== agaV (N-acetylgalactosamine-specific phosphotransferase enzyme IIB component 2) in Escherichia coli [P42904] ==

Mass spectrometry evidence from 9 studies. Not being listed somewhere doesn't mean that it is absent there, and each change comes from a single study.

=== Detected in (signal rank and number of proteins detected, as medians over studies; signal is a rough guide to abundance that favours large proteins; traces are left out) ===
- cultured cells	rank 1400 of 2300 (7 studies, 1100 to 1700)

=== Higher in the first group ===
- human serum vs RPMI medium, 2 h, in Escherichia coli clinical strain MS14387 cells: 1.9-fold (n=6)
- tusA deletion vs wild type, in Escherichia coli BW25113 cells grown anaerobically in LB with nitrate: quantified only in ΔtusA (n=3)

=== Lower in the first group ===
- nitroxoline-resistant mutant M10 vs wild type, in Escherichia coli ATCC 25922 grown to early stationary phase in Mueller-Hinton broth: 2.7-fold (n=4)